Title: Gallus gallus BHLH domain-containing protein (TCF3) [A0A3Q2UEX3]

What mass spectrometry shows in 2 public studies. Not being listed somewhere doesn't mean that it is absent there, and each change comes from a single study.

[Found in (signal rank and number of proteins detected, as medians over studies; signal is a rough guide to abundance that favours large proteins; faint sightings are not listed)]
bursa of Fabricius (Gallus gallus with Reticuloendotheliosis virus)	no. 2100 of 5600 (1 study)

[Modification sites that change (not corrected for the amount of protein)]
S332 phosphorylation (A0A3Q2UEX3): cold storage at 16 °C for 1 day vs fresh — chicken embryos (blastoderm) — 1.3× lower (n=3)
S332 phosphorylation (A0A3Q2UEX3): diapause (cold storage at 16 °C for about a week) vs fresh — chicken embryos (blastoderm) — 1.9× lower (n=3)
S332 phosphorylation (A0A3Q2UEX3): 4 h incubation at 37.8 °C vs diapause — chicken embryos (blastoderm) — 1.6× higher (n=3)